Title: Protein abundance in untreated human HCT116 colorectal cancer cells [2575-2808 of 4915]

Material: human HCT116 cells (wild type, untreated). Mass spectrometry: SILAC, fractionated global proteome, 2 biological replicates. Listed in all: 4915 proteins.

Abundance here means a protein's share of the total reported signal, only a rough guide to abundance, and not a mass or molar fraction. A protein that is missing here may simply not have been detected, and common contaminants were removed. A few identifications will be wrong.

gene	accession	share (ppm)	found in
RPS6KA1	Q15418	20	2/2
CEP43	O95684	20	2/2
TIMM23/TIMM23B	O14925	20	2/2
ABT1	Q9ULW3	20	2/2
COX7A2	P14406	20	2/2
CDC42SE2	Q9NRR3	20	2/2
CUL5	Q93034	20	2/2
ZC3H11A	O75152	20	2/2
PWP1	Q13610	20	2/2
DDHD1	Q8NEL9	20	2/2
CREB1	P16220	20	2/2
IMP3	Q9NV31	20	2/2
ALKBH5	Q6P6C2	20	2/2
RAC2	P15153	20	2/2
IRF2BP2	Q7Z5L9	20	2/2
MRPL21	Q7Z2W9	20	2/2
GLRX5	Q86SX6	20	2/2
HEATR6	Q6AI08	20	2/2
SLC25A4	P12235	20	2/2
CHAMP1	Q96JM3	20	2/2
SH3BGRL	O75368	20	2/2
HSP90AA4P	Q58FG1	20	2/2
POLE	Q07864	20	2/2
IWS1	Q96ST2	20	2/2
HACL1	Q9UJ83	20	2/2
CDC42BPB	Q9Y5S2	20	2/2
TRIM33	Q9UPN9	20	2/2
RABGGTB	P53611	20	2/2
MTIF2	P46199	20	2/2
LSM2	Q9Y333	20	2/2
COX20	Q5RI15	19	2/2
CUTA	O60888	19	2/2
ZNF598	Q86UK7	19	2/2
SPTLC2	O15270	19	2/2
DHPS	P49366	19	2/2
CLPTM1L	Q96KA5	19	2/2
NAA35	Q5VZE5	19	2/2
GNL3L	Q9NVN8	19	2/2
NOP10	Q9NPE3	19	2/2
ADAM9	Q13443	19	2/2
CTU1	Q7Z7A3	19	2/2
HTATIP2	Q9BUP3	19	2/2
BROX	Q5VW32	19	2/2
TBK1	Q9UHD2	19	2/2
RPS6KB1	P23443	19	2/2
NOP9	Q86U38	19	2/2
PRPF38B	Q5VTL8	19	2/2
SOAT1	P35610	19	2/2
TSC22D2	O75157	19	2/2
CTDP1	Q9Y5B0	19	2/2
CYP51A1	Q16850	19	2/2
DSCC1	Q9BVC3	19	2/2
WDR26	Q9H7D7	19	2/2
SCAMP4	Q969E2	19	2/2
TTI1	O43156	19	2/2
MTHFS	P49914	19	2/2
DNAJC3	Q13217	19	2/2
NUCKS1	Q9H1E3	19	2/2
CDCA2	Q69YH5	19	2/2
VPS33A	Q96AX1	19	2/2
MRPL2	Q5T653	19	2/2
PHC2	Q8IXK0	19	2/2
CNOT10	Q9H9A5	19	2/2
CAV2/DAPK1	P51636	19	2/2
PCYT1A	P49585	19	2/2
GDAP1	Q8TB36	19	2/2
WAC	Q9BTA9	19	2/2
ABI1	Q8IZP0	19	2/2
KEAP1	Q14145	19	2/2
NCBP3	Q53F19	18	2/2
C11orf98	E9PRG8	18	2/2
BRK1	Q8WUW1	18	2/2
NT5C	Q8TCD5	18	2/2
CCNK	O75909	18	2/2
RB1	P06400	18	2/2
SRBD1	Q8N5C6	18	2/2
INTS3	Q68E01	18	2/2
GMPR2	Q9P2T1	18	2/2
RETSAT	Q6NUM9	18	2/2
PTBP3	O95758	18	2/2
STRN3	Q13033	18	2/2
UAP1	Q16222	18	2/2
DBR1	Q9UK59	18	2/2
RRP7A	Q9Y3A4	18	2/2
NECAP1	Q8NC96	18	2/2
MRGBP	Q9NV56	18	2/2
ACYP1	P07311	18	2/2
SZRD1	Q7Z422	18	2/2
LIMS1/LIMS2	P48059	18	2/2
EIF2B3	Q9NR50	18	2/2
SRA1	Q9HD15	18	2/2
MRPL16	Q9NX20	18	2/2
UBE2A	P49459	18	2/2
NT5DC3	Q86UY8	18	2/2
AFDN	P55196	18	2/2
SBNO1	A3KN83	18	2/2
SH3PXD2B	A1X283	18	2/2
ORC4	O43929	18	2/2
HEATR3	Q7Z4Q2	18	2/2
OBI1	Q5W0B1	18	1/2
AK6	Q9Y3D8	18	2/2
COA6	Q5JTJ3	18	2/2
SLAIN2	Q9P270	18	2/2
RDH11	Q8TC12	18	2/2
NUP88	Q99567	18	2/2
XPO4	Q9C0E2	18	2/2
UFC1	Q9Y3C8	18	2/2
CDK7	P50613	18	2/2
SEPTIN8	Q92599	18	2/2
XPO7	Q9UIA9	18	2/2
CNOT7	Q9UIV1	18	2/2
SLC27A2	O14975	18	2/2
DCUN1D1	Q96GG9	18	2/2
MRPS12	O15235	18	2/2
EMC7	Q9NPA0	18	2/2
RAB3GAP2	Q9H2M9	18	2/2
PON2	Q15165	18	2/2
FAM114A2	Q9NRY5	18	2/2
VCPIP1	Q96JH7	18	2/2
EIF2D	P41214	18	2/2
CDC40	O60508	17	2/2
PRP4K	Q13523	17	2/2
RIPK1	Q13546	17	2/2
SLC7A1	P30825	17	2/2
NDUFA6	P56556	17	2/2
ATG5	Q9H1Y0	17	2/2
VPS16	Q9H269	17	2/2
NUSAP1	Q9BXS6	17	2/2
RIOK1	Q9BRS2	17	2/2
COPG2	Q9UBF2	17	2/2
INF2	Q27J81	17	2/2
NUDT15	Q9NV35	17	2/2
THADA	Q6YHU6	17	2/2
MAIP1	Q8WWC4	17	2/2
LAMTOR3	Q9UHA4	17	2/2
RIOX2	Q8IUF8	17	2/2
TELO2	Q9Y4R8	17	2/2
DERA	Q9Y315	17	2/2
CDC34	P49427	17	2/2
LAMP2	P13473	17	2/2
ATE1	O95260	17	2/2
PRPSAP1	Q14558	17	2/2
UACA	Q9BZF9	17	2/2
GADD45GIP1	Q8TAE8	17	2/2
MVB12A	Q96EY5	17	2/2
NDUFAF4	Q9P032	17	2/2
MMTAG2	Q9BU76	17	2/2
SLC39A7	Q92504	17	2/2
OSTC	Q9NRP0	17	2/2
ZNF324/ZNF324B	O75467	17	2/2
PCYOX1	Q9UHG3	17	2/2
SEC24B	O95487	17	2/2
ELOVL5	Q9NYP7	17	2/2
AAR2	Q9Y312	17	2/2
RPS6KA3	P51812	17	2/2
SENP8	Q96LD8	17	2/2
POM121C/POM121	A8CG34	17	2/2
TM9SF3	Q9HD45	17	2/2
CHD8	Q9HCK8	17	2/2
ARGLU1	Q9NWB6	17	2/2
OVCA2	Q8WZ82	17	2/2
DHRS7	Q9Y394	17	2/2
POLA1	P09884	17	2/2
PPP2CB	P62714	17	2/2
CKAP2	Q8WWK9	16	2/2
CD109	Q6YHK3	16	2/2
CMSS1	Q9BQ75	16	2/2
RAP1A	P62834	16	2/2
EMC8	O43402	16	2/2
MEPCE	Q7L2J0	16	2/2
SSNA1	O43805	16	2/2
SLC27A4	Q6P1M0	16	2/2
TOP2B	Q02880	16	2/2
RAB5A	P20339	16	2/2
SDSL	Q96GA7	16	2/2
ZBTB7A	O95365	16	2/2
PTP4A2	Q12974	16	2/2
REEP6	Q96HR9	16	2/2
SLBP	Q14493	16	2/2
RAD51	Q06609	16	1/2
SLC4A2	P04920	16	2/2
CBL	P22681	16	2/2
UTP23	Q9BRU9	16	2/2
DUSP12	Q9UNI6	16	2/2
KALRN	O60229	16	2/2
BLOC1S2	Q6QNY1	16	2/2
SNX12	Q9UMY4	16	2/2
MRPL53	Q96EL3	16	2/2
THOC1	Q96FV9	16	2/2
CHEK1	O14757	16	2/2
PAK1IP1	Q9NWT1	16	2/2
CHMP4A	Q9BY43	16	2/2
CHAF1A	Q13111	16	2/2
TRUB1	Q8WWH5	16	2/2
TAF10	Q12962	16	2/2
RAB11A	P62491	16	2/2
ATP6V1H	Q9UI12	16	2/2
MRPS24	Q96EL2	16	2/2
SDC1	P18827	16	2/2
IRF2BPL	Q9H1B7	16	2/2
MT-ATP6	P00846	16	2/2
ADPGK	Q9BRR6	16	2/2
PODXL	O00592	16	2/2
MID1IP1	Q9NPA3	16	2/2
C5orf22	Q49AR2	16	2/2
DUS2	Q9NX74	16	2/2
NDUFB11	Q9NX14	16	2/2
COA7	Q96BR5	16	2/2
NDUFB6	O95139	16	2/2
SLC25A13	Q9UJS0	16	2/2
FOXK2	Q01167	16	2/2
NCSTN	Q92542	16	2/2
HEBP1	Q9NRV9	16	2/2
PSMF1	Q92530	16	2/2
FBXO22	Q8NEZ5	16	2/2
STX5	Q13190	15	2/2
TFB1M	Q8WVM0	15	2/2
RBM27	Q9P2N5	15	2/2
MRPS28	Q9Y2Q9	15	2/2
MRPL42	Q9Y6G3	15	2/2
ADGRE5	P48960	15	2/2
MYO18A	Q92614	15	2/2
ROCK1	Q13464	15	2/2
MRPS21	P82921	15	2/2
NUDT4/NUDT4B	Q9NZJ9	15	2/2
GSK3A	P49840	15	2/2
CTSA	P10619	15	2/2
XPOT	O43592	15	2/2
RAP2C	Q9Y3L5	15	2/2
RRP36	Q96EU6	15	2/2
HIF1AN	Q9NWT6	15	2/2
SCAF8	Q9UPN6	15	2/2
MAPK14	Q16539	15	2/2
NPTN	Q9Y639	15	2/2